== ARHGDIA – Rho GDP-dissociation inhibitor 1 in Macaca fascicularis ==

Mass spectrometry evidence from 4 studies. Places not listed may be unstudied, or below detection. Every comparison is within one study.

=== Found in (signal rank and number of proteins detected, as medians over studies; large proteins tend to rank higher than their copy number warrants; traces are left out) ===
spinal cord: #140 of 5200 (1 study)
cerebral cortex: #150 of 5300 (1 study)
liver: #1000 of 4300 (1 study)
sperm: #610 of 1500 (1 study)

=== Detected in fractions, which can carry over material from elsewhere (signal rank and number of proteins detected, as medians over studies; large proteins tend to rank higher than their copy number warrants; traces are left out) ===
cerebral cortex, synaptosomes: #150 of 7900 (1 study)